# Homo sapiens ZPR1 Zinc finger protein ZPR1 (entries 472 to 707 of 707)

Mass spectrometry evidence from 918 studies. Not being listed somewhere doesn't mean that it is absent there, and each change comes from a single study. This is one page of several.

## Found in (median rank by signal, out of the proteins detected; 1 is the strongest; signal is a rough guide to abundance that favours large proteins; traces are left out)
sperm	no. 2800 of 5000 (4 studies, 2400 to 3500)
limbal epithelial stem cells	no. 2600 of 4100 (1 study)
NT2-D1 cells	no. 2800 of 4800 (1 study)
CD4+ T cells	no. 3600 of 7700 (2 studies, 1900 to 5200)
lung	no. 3500 of 7300 (4 studies, 2700 to 4000)
CD4+CCR6+ T cells	no. 2900 of 5000 (1 study)
placenta barrier model	no. 3400 of 7000 (1 study)
SCaBER cells	no. 3000 of 5400 (1 study)
mature monocyte-derived dendritic cells	no. 2500 of 3800 (1 study)
colon	no. 2800 of 4600 (4 studies, 1700 to 4300)
CD8+ CAR-T cells	no. 3300 of 6400 (1 study)
WaGa cells (Homo sapiens with Merkel cell polyomavirus)	no. 2600 of 4200 (1 study)
induced regulatory T cells	no. 2400 of 3500 (1 study)
iPSC-derived neurons	no. 3400 of 6900 (5 studies, 2000 to 4600)
kidney tubules	no. 2900 of 5000 (1 study)
C-28/I2 cells	no. 2500 of 3800 (1 study)
pancreatic tumor	no. 3700 of 8200 (2 studies, 3600 to 3800)
liver metastasis	no. 3500 of 7000 (1 study)
OVSAHO cells	no. 2900 of 5000 (1 study)
cervical squamous cell carcinoma cells	no. 3300 of 6300 (1 study)
pancreatic stroma	no. 3000 of 5300 (1 study)
ovarian clear cell carcinoma cells	no. 3300 of 6100 (1 study)
tonsil	no. 3000 of 5000 (1 study)
colorectal tumor	no. 3300 of 6100 (3 studies, 2800 to 4100)
iPSC-derived cardiomyocytes	no. 3400 of 6400 (4 studies, 2000 to 4200)
ERα-CALUX cells	no. 2900 of 4700 (1 study)
KM12SM cells	no. 3500 of 6700 (1 study)
peripheral blood leukocytes	no. 2700 of 4100 (1 study)
prefrontal cortex	no. 3900 of 8500 (1 study)
ES-2 cells	no. 2900 of 4800 (1 study)
KURAMOCHI cells	no. 3000 of 5100 (1 study)
colon organoids	no. 3700 of 7500 (1 study)
fibroblasts (Homo sapiens with Human betaherpesvirus 5)	no. 3500 of 6900 (1 study)
RPTEC/TERT1 cells	no. 2700 of 4000 (1 study)
intestinal organoid monolayers (Homo sapiens with microbial community)	no. 3400 of 6300 (1 study)
OVCAR-3 cells	no. 4000 of 8700 (2 studies, 3100 to 4900)
MUTZ-3 cells	no. 2800 of 4200 (1 study)
intestinal epithelial cell monolayers	no. 3200 of 5500 (1 study)
exocrine pancreas parenchyma	no. 3300 of 5900 (1 study)
substantia nigra	no. 3200 of 5200 (1 study)
umbilical vein endothelial cells	no. 3300 of 5600 (4 studies, 1900 to 3700)
endothelial colony forming cells	no. 4000 of 8300 (1 study)
retinal pigment epithelium	no. 3700 of 7100 (1 study)
patient-derived tumoroids	no. 3600 of 6600 (1 study)
exocrine pancreas	no. 3400 of 5800 (2 studies, 3100 to 3700)
skull	no. 3200 of 5100 (1 study)
DKFZ-BT40 cells	no. 3400 of 5600 (1 study)
valve interstitial cells	no. 3900 of 7600 (1 study)
KM12 cells	no. 3700 of 6700 (1 study)
cerebral cortex	no. 3500 of 6100 (2 studies, 3300 to 3700)
liver sinusoidal endothelial cells	no. 3700 of 6800 (1 study)
pancreas	no. 3600 of 6200 (1 study)
microglia	no. 3900 of 7200 (1 study)
Huh7 cells (Homo sapiens with MERS coronavirus)	no. 3800 of 6900 (1 study)
OECM-1 cells	no. 3700 of 6700 (1 study)
lung microvascular endothelial cells	no. 3100 of 4600 (1 study)
pelvis	no. 3400 of 5400 (1 study)
KYSE-270 cells	no. 4200 of 8300 (1 study)
A549-ACE2 cells (Homo sapiens with Severe acute respiratory syndrome-related coronavirus)	no. 3500 of 5700 (1 study)
peripheral blood leukemia cells	no. 3500 of 5600 (3 studies, 3100 to 3800)
Burkitt lymphoma tumor	no. 3300 of 4900 (1 study)
brain	no. 3500 of 5500 (2 studies, 3200 to 3800)
naive T cells	no. 3500 of 5400 (1 study)
left ventricle	no. 3900 of 6700 (2 studies, 3400 to 4400)
jejunal enteroids	no. 3900 of 6700 (1 study)
liver	no. 3700 of 6200 (4 studies, 3100 to 4200)
iPSC-derived endothelial cells	no. 3900 of 6700 (1 study)
NCI-H292 cells	no. 3700 of 6000 (1 study)
hepatic stellate cells	no. 3900 of 6400 (1 study)
hippocampal graft (Homo sapiens with Mus musculus)	no. 4200 of 7600 (1 study)
breast	no. 3900 of 6600 (2 studies, 3900 to 4000)
mammary xenograft tumor (Homo sapiens with Mus musculus)	no. 4400 of 8300 (1 study)
pancreatic islets	no. 3700 of 5800 (2 studies, 3100 to 4300)
perirhinal cortex	no. 3400 of 4900 (1 study)
LPS141 cells	no. 4000 of 6600 (1 study)
LGG275 astrocytoma cells	no. 3600 of 5300 (1 study)
CD4+ CAR-T cells	no. 3500 of 5100 (1 study)
kidney tubulointerstitium	no. 4200 of 6800 (1 study)
DKFZ-BT66 cells	no. 3800 of 5700 (1 study)
interventricular septum	no. 3700 of 5400 (1 study)
cultured adipocytes	no. 3900 of 6000 (1 study)
A549 cells (Homo sapiens with Human adenovirus C serotype 5)	no. 3800 of 5600 (1 study)
vertebra bone marrow	no. 3800 of 5400 (1 study)
OV231 cells	no. 4300 of 7200 (1 study)
VCaP cells	no. 4300 of 7100 (1 study)
colon goblet cells	no. 4200 of 6800 (1 study)
white matter	no. 4400 of 6900 (1 study)
induced hepatocytes	no. 4000 of 5900 (1 study)
ARPE-19 cells	no. 4800 of 8300 (1 study)
liver spheroids	no. 4100 of 5900 (1 study)
PEO1 cells	no. 4300 of 6300 (1 study)
enteroids	no. 4300 of 6300 (1 study)
transplanted colon organoids	no. 4500 of 6700 (1 study)
jejunal mucosa	no. 4400 of 6400 (1 study)
thoracic aorta	no. 4600 of 6800 (1 study)
head and neck squamous cell carcinoma tumor	no. 5600 of 9200 (1 study)

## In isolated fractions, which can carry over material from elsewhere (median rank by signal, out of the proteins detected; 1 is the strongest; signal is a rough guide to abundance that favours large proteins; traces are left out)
colorectal cancer organoids, culture medium	no. 280 of 3700 (1 study)
fibroblasts, cytosol (Homo sapiens with Murine respirovirus)	no. 620 of 5900 (1 study)
fibroblasts, cytosol	no. 630 of 6100 (1 study)
Man-13 embryonic stem cells, culture medium	no. 440 of 2300 (1 study)
PANC-1 cells, culture medium	no. 330 of 1200 (1 study)
LS1034 cells, culture medium	no. 780 of 5700 (1 study)
HEK293F cells, cytoplasm	no. 890 of 5700 (1 study)
HEK293F cells, cytosol	no. 720 of 2900 (1 study)
cancer-associated fibroblasts, culture medium	no. 880 of 4100 (1 study)
lung cancer cell lines, culture medium	no. 910 of 4100 (1 study)
PC-3 cells, extracellular vesicles	no. 910 of 3600 (1 study)
HEK293T cells, microsomes	no. 1100 of 5600 (1 study)
pancreatic cancer cell lines, culture medium	no. 1000 of 4100 (1 study)
colorectal cancer cell lines, culture medium	no. 1000 of 4100 (1 study)
iPSC-derived motor neurons, synaptosomes	no. 900 of 3300 (1 study)
MDA-MB-231 cells, cytosol	no. 1000 of 4200 (1 study)
K562 cells, NP-40-soluble fraction	no. 1300 of 5400 (1 study)
Jurkat cells, extracellular vesicles	no. 1200 of 4600 (1 study)
SW480 cells, culture medium	no. 1300 of 5100 (1 study)
naive pluripotent stem cells, chromatin	no. 1600 of 5600 (1 study)
IMR-90 cells, soluble fraction	no. 1800 of 7100 (1 study)

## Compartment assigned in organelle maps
cytosol	U2OS cells, Flp-In 293 cells, HEK293 cells, SGBS adipocytes, SGBS preadipocytes, iNeurons, CFBE41o- cells, A549 cells

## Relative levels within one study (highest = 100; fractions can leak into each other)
haematopoietic and lymphoid cancer cell lines 100, stomach cancer cell lines 58, pleura cancer cell lines 51, large intestine cancer cell lines 50, down to biliary tract cancer cell lines 19
MDA-MB-231 cells 100, MDA-MB-468 cells 92, HCC1937 cells 87, BT-549 cells 77, down to HCC1599 cells 56
HEL92.1.7 cells 100, ME-1 cells 97, UT-7 cells 80, KG-1a cells 79, down to OCI-AML3 cells 37
A375 cells 100, SK-MEL-1 cells 71, RPMI-7951 cells 64, SK-MEL-3 cells 51, down to G-361 cells 31
COR-L24 cells 100, TT cells 66, SU.86.86 cells 62, KYSE-270 cells 29
Jurkat cells 100, HEK293T cells 66, CAL-33 cells 60, SK-N-AS cells 45
HLE cells 100, SNU-387 cells 44, HLF cells 44, PH5CH hepatocytes 44, down to PLC/PRF/5 cells 23
BLM cells 100, Jurkat cells 95, K562 cells 83, NCI-H1975 cells 78, down to LPS141 cells 38
PANC-1 cells 100, Panc 10.05 cells 71, MIA PaCa-2 cells 61, AsPC-1 cells 46, down to SW1990 cells 18
HLE cells 100, PH5CH-LTm cells 56, PH5CM-LTb1 cells 56, HLF cells 44, down to PLC/PRF/5 cells 23
PANC-1 cells 100, PANC-1 and stellate cell co-culture 74, pancreatic stellate cells 12
fractions of neural stem cells: cytosol 100, whole 83, nucleus 25
fractions of HEK293T cells: whole 100, microsomes 58, REEP5-positive ER membrane vesicles 45
fractions of HEK293T cells: whole 100, microsomes 63, SEC61b-positive ER membrane vesicles 25

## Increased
human A549 cells; NS1 G184R vs NS1 G184 virus (dsRNA-binding mutant, F103/M106 background): 1.5× (n=6)
primary human brain astrocytes cultured from healthy cortical tissue; SARS-CoV-2 infection vs mock: 1.5× (n=3)
primary human brain astrocytes cultured from healthy cortical tissue; HIV-1 and SARS-CoV-2 co-infection vs mock: 1.5× (n=3)
primary B cells isolated from human peripheral blood and cultured; EBV infection (2 days) vs uninfected: 1.8× (n=3)
primary B cells isolated from human peripheral blood and cultured; EBV infection (4 days) vs uninfected: 2.1× (n=3)
primary B cells isolated from human peripheral blood and cultured; EBV infection (7 days) vs uninfected: 1.8× (n=3)
primary B cells isolated from human peripheral blood and cultured; EBV infection (14 days) vs uninfected: 1.7× (n=3)
primary B cells isolated from human peripheral blood and cultured; EBV infection (28 days) vs uninfected: 1.6× (n=3)
human BT-549 breast cancer cells vs human MCF-10A breast epithelial cells; BT-549 triple-negative breast cancer cells vs non-tumorigenic MCF-10A cells: 2.8× (n=9)
human Calu-3 cells; SARS-CoV-2 infection (24 h) vs mock: 1.4× (n=3)
human CD8+ T cells isolated from peripheral blood; anti-CD3/CD28 activation with IL-2 (24 h) vs unstimulated: quantified only in CD8 24 h (n=3)
primary chronic lymphocytic leukemia B cells from peripheral blood of patients, cultured ex vivo; 48 h after BCR stimulation vs before stimulation: 2.5× (n=6)
colorectal cancer patient-derived organoid cells expanded in culture; interferon gamma (600 ng/ml, 48 h) vs DMSO vehicle control: 1.4× (n=3)
human CRL-1620 brain cancer cells; Plasmax vs DMEM culture medium: quantified only in Plasmax (n=3)
pan-cytokeratin-positive keratinocytes laser-microdissected from FFPE skin biopsies of people; toxic epidermal necrolysis vs healthy skin: 1.8× (n=5)
laser-microdissected epithelial cells from human fallopian tube lesions and high-grade serous carcinoma; invasive carcinoma vs FOXJ1-negative epithelium: 1.5× (n=6)
human HEK293 wild-type cells; hypoxia (1% O2, 1 week) vs normoxia (21% O2): 1.5× (n=3)
hepatic progenitor cells (day 9 of differentiation) derived from human embryonic stem cells; HNF4A DNA-binding domain deletion vs wild type, at day 9: 1.5× (n=4)
immature hepatocytes (day 16 of differentiation) derived from human embryonic stem cells; HNF4A DNA-binding domain deletion vs wild type, at day 16: 1.8× (n=4)
H9 human embryonic stem cells differentiating into induced neurons by NGN2 induction; day 10 vs day 0 of neuronal differentiation: 1.4× (n=2)
H9 human embryonic stem cells differentiating into induced neurons by NGN2 induction; day 12 vs day 0 of neuronal differentiation: 1.4× (n=2)
laser-microdissected inner epidermis (excluding stratum corneum) of human skin biopsies; lesional vs non-lesional skin of psoriasis patients: 1.6× (n=8)
human iPSC-derived cardiomyocytes; day 60 vs day 5 of maturation, wild type: 4× (n=3)
macrophages differentiated from human induced pluripotent stem cells; IFNγ plus LPS (48 h) vs untreated: 1.8× (n=3)
human K029A melanoma cells; chronic BRAF-inhibitor resistant vs parental, both DMSO-treated: 1.9× (n=3)
lysosomes isolated by Lyso-IP from human K562 CRISPRi cells (total lysosomal extract); ATP6V1E1 knockdown vs non-targeting control: 1.6× (n=3)
liver tissue from patients with hepatocellular carcinoma; hepatocellular carcinoma tumor vs adjacent non-tumor tissue: 2.8× (n=124)
liver tissue of hepatocellular carcinoma patients; hepatocellular carcinoma tumor vs matched adjacent non-tumor tissue: 1.9× (n=8)
IL-2 expanded human MAIT cells isolated from blood and cultured; stimulation (anti-CD3/CD28, IL-12, IL-18, 18 h) vs IL-2 only: 1.9× (n=4)
human MDA-MB-231 breast cancer cells vs human MCF-10A breast epithelial cells; MDA-MB-231 triple-negative breast cancer cells vs non-tumorigenic MCF-10A cells: 3.9× (n=9)
human OE33 oesophageal adenocarcinoma cells; radioresistant OE33R vs parental radiosensitive OE33P: 1.5× (n=4)
human PaTu-8902 pancreatic cancer cells; 5 uM brequinar (7 days) vs DMSO: 1.7× (n=3)
human PC3 prostate cancer cells vs human RWPE-1 benign prostate epithelial cells; PC3 prostate cancer cells vs benign RWPE-1 cells, both in MEM: 1.6× (n=3)
human induced pluripotent stem cell-derived retinal pigment epithelium monolayers; 12 h after enzymatic dissociation vs undissociated monolayer: 1.4× (n=3)
in vitro differentiated human SGBS adipocytes; 10 µM TBBPS vs DMSO (8 days): 1.6× (n=4)
human SH-SY5Y neuroblastoma cells; differentiated vs undifferentiated, wild type: 1.6× (n=3)
full-thickness skin biopsies from leg wounds of healthy older adults; 2 days after wounding vs 1 day after wounding: 1.5× (n=14)
full-thickness skin biopsies from leg wounds of healthy older adults; 7 days after wounding vs 1 day after wounding: 1.8× (n=14)
human U251 glioblastoma cells under continuous temozolomide treatment; temozolomide for 6 days vs untreated: 1.7× (n=5)
human U251 glioblastoma cells under continuous temozolomide treatment; temozolomide for 10 days vs untreated: 1.7× (n=5)
human U251 glioblastoma cells under continuous temozolomide treatment; temozolomide for 21 days vs untreated: 1.5× (n=5)
human UM-Chor1 chordoma cells expressing Cas9; TBXT-inhibiting DARPin D4 vs control DARPin E3_5, both with IGFBP3 knockout: 1.9× (n=3)

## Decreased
human 22Rv1 prostate cancer cells expressing CRISPRi; PTGES3 CRISPRi knockdown vs control sgRNA: 1.9× (n=3)
human A549 lung adenocarcinoma cells pre-treated with interferon alpha; RTCB knockout vs non-targeting control, both pre-treated with interferon alpha: 1.5× (n=4)
human ASC/TERT1 adipose-derived mesenchymal stem cells carrying an empty vector; osteogenic induction for 14 days vs growth medium (day 0), mock control cells: 1.8× (n=3)
human ASC/TERT1 adipose-derived mesenchymal stem cells carrying a control shRNA vector; osteogenic induction for 14 days vs growth medium (day 0), control shRNA cells: 1.9× (n=3)
10-week cortical organoids differentiated from human induced pluripotent stem cells vs human induced pluripotent stem cells (UCLiOO017-A-1 line); cortical organoids (IDMA medium) vs undifferentiated iPSCs: 2.3× (n=3)
10-week cortical organoids differentiated from human induced pluripotent stem cells vs human induced pluripotent stem cells (UCLiOO017-A-1 line); cortical organoids (BrainPhys medium) vs undifferentiated iPSCs: 8.6× (n=3)
normal human dermal fibroblasts cultured in vitro; conversion into adipocyte-like cells vs non-converted fibroblasts: 5.4× (n=6)
esophageal biopsies from humans; Barrett's esophagus vs normal esophagus: 4.4× (n=5)
frontal cortex tissue homogenates from human donors; cerebral amyloid angiopathy vs non-demented controls (Braak 0-3): 1.6× (n=5)
human HEK293T cells; chronic heat stress 39 °C for 4 days vs 37 °C, wild type: 1.8× (n=3)
human HFFF-TERT fibroblasts; MG132 (from 2 h after infection) vs no MG132, in vaccinia virus infection at 12 h: 1.3× (n=3)
human HMC3 microglial cells; Torin2 (24 h) vs DMSO: 1.5× (n=3)
human HT-1080 fibrosarcoma cells; miR-940 overexpression vs control pre-miR transfection: 1.8× (n=4)
human iPSC-derived NGN2-induced glial-free excitatory neurons (igNeurons) differentiated from iPSCs; day 40 neurons vs undifferentiated iPSCs: 1.9× (n=3)
human iPSC-derived cells carrying doxycycline-inducible NGN2, cultured feeder-free; day 14 of neuronal induction vs undifferentiated iPSCs: 1.6× (n=3)
human iPSC-derived cardiomyocytes; day 60 vs day 5 of maturation, cTnC D65A mutant: 7.2× (n=3)
human KOLF2.1J iPSCs differentiated into neurons in culture; day 7 of neuronal differentiation vs undifferentiated iPSCs: 1.7× (n=5)
human KOLF2.1J iPSCs differentiated into neurons in culture; day 21 of neuronal differentiation vs undifferentiated iPSCs: 1.6× (n=5)
human KOLF2.1J iPSCs differentiated into neurons in culture; day 28 of neuronal differentiation vs undifferentiated iPSCs: 1.8× (n=5)
human NGN3-inducible iPSC-derived neurons (NGN3m line) differentiated in culture; day 5 vs day 0 of doxycycline-induced NGN3 differentiation: 1.7× (n=3)
human NGN3-inducible iPSC-derived neurons (NGN3m line) differentiated in culture; day 5 vs day 3 of doxycycline-induced NGN3 differentiation: 1.6× (n=3)
human Ff-I01 iPSCs differentiated into hepatocyte-like cells in 2D culture; day 7 of differentiation vs day 0 iPSCs: 1.6× (n=3)
human Ff-I01 iPSCs differentiated into hepatocyte-like cells in 2D culture; day 9 of differentiation vs day 0 iPSCs: 1.6× (n=3)
human Ff-I01 iPSCs differentiated into hepatocyte-like cells in 2D culture; day 11 of differentiation vs day 0 iPSCs: 2× (n=3)
human Ff-I01 iPSCs differentiated into hepatocyte-like cells in 2D culture; day 13 of differentiation vs day 0 iPSCs: 2× (n=3); this study has 2 more such comparisons
immortalized human KM155C25 skeletal muscle satellite cells; differentiation day 1 (24 h) vs proliferating myoblasts (day -1): 1.4× (n=3)
immortalized human KM155C25 skeletal muscle satellite cells; differentiation day 2 (48 h) vs proliferating myoblasts (day -1): 1.4× (n=3)
immortalized human KM155C25 skeletal muscle satellite cells; differentiation day 3 (72 h) vs proliferating myoblasts (day -1): 1.3× (n=3)
immortalized human KM155C25 skeletal muscle satellite cells; differentiation day 4 (96 h) vs proliferating myoblasts (day -1): 1.3× (n=3)
human MCF-7 breast cancer cells FACS-sorted from 3D spheroids; co-culture with neural progenitor cells vs spheroids alone: 1.4× (n=4)
human NB1 neuroblastoma cells; ALKAL2 with lorlatinib vs ALKAL2 alone, 24 h: 1.5× (n=2)
human ReNcell neural stem cells differentiated into neurons; day 8 vs day 0 of neuronal induction, 3D culture: 1.3× (n=2)
human ReNcell neural stem cells differentiated into neurons; day 18 vs day 0 of neuronal induction, 3D culture: 1.7× (n=2)
human SH-SY5Y neuroblastoma cells; retinoic acid in 10% FBS for 6 days vs undifferentiated: 1.8× (n=3)
human SH-SY5Y neuroblastoma cells; retinoic acid then retinoic acid plus TPA in 10% FBS for 6 days vs undifferentiated: 1.6× (n=3)
human THP-1 monocytic cells; 40 nM bis-HTE-dd-cGAMP for 18 h vs untreated: 1.5× (n=4)
culture supernatant of human U937 cells; TNF plus Smac mimetic plus IDN-6556 (7 h) vs untreated: 1.9× (n=4)

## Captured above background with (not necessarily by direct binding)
pull-downs with recombinant K57A-Rlig1 from lysates of human HEK293 Rlig1-knockout cells vs pull-downs with beads alone from lysates of human HEK293 Rlig1-knockout cells; K57A-Rlig1 pull-down vs bead control, menadione-treated cells: quantified only in K57A-Rlig1 (n=3)
acyl-biotin exchange streptavidin pull-downs from human HEK293 cells; hydroxylamine-treated (S-palmitoylated protein enrichment) vs no hydroxylamine control: quantified only in hydroxylamine (n=4)
probe-labelling pull-downs from human HEK293 MSR cells; 1 uM Rabazi probe vs 1 uM rabeprazole without azide: 2.8× (n=3)
probe-labelling pull-downs from human HEK293 MSR cells; 10 uM Rabazi probe vs 10 uM rabeprazole without azide: 13× (n=3)
antibody-guided proximity-labeling pull-downs from human HEK293T cells; anti-SSBP1 antibody vs control IgG: quantified only in SSBP1 antibody (n=3)
antibody-guided proximity-labeling pull-downs from human HEK293T cells; anti-TOMM20 antibody vs control IgG: 9.8× (n=3)
streptavidin pull-downs of biotinylated proteins from human HEK293T cells; APEX2-HspB2 with equimolar HspB3 vs APEX2-NLS control: 2.6× (n=2)
BioID2 streptavidin pull-downs from human HEK293T cells; BioID2-LRRK2 pull-down vs BioID2 tag alone: 5.4× (n=9)
streptavidin pull-downs from human U87MG glioma cells; endocytosed biotinylated capture vs control capture, hypoxia: 2.9× (n=3)

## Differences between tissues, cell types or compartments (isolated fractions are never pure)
Homo sapiens CD4+ T cells; nucleus vs cytosol, resting cells: 4.1× lower (n=3)
Homo sapiens CD4+ T cells; membrane/organelle fraction vs cytosol, resting cells: 2.9× lower (n=3)
cortical brain tissue of healthy adult humans; isolated cerebral vessels vs bulk cortical tissue: 2.9× lower (n=4)
Homo sapiens HEK293F cells; nuclear fraction vs cytoplasmic fraction: 5.9× lower (n=4)
human HEK293T cells expressing cleavable epitope-tagged REEP5; microsomes vs cell lysate: 1.6× lower (n=3)
human HEK293T cells expressing cleavable epitope-tagged SEC61b; microsomes vs cell lysate: 1.6× lower (n=3)
Homo sapiens; HT-29 cells vs iPSCs: 1.5× higher (n=3)
human neural stem cells; nucleus vs whole cell input: 3× lower (n=4)
human neural stem cells; nucleus vs cytosol: 3.9× lower (n=4)
Homo sapiens; RKO cells vs iPSCs: 1.4× higher (n=3)
Homo sapiens; skull vs vertebra: 1.5× lower (n=15)

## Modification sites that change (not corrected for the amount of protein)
K299 ubiquitination (GlyGly-Lys) (O75312): human A549-ACE2 cells; SARS-CoV-2 infection (24 h) vs mock: 2.5× lower (n=4)
K299 ubiquitylation (GlyGly on lysine) (O75312): left atrial appendage tissue of patients undergoing cardiac valve surgery; atrial fibrillation vs sinus rhythm: 2.1× lower (n=3)
S19 phosphorylation (O75312): human HaCaT cells; 10% serum (10 min) vs untreated: 1.7× lower (n=4)
S190 phosphorylation (O75312): human SU-DHL-4 cells; additional 10% serum (10 min) vs untreated: 14× lower (n=4)
Y451 phosphotyrosine (O75312): human TMD8 lymphoma cells expressing BTK; BTK L528W vs wild-type BTK, both DMSO-treated: 1.7× higher (n=2)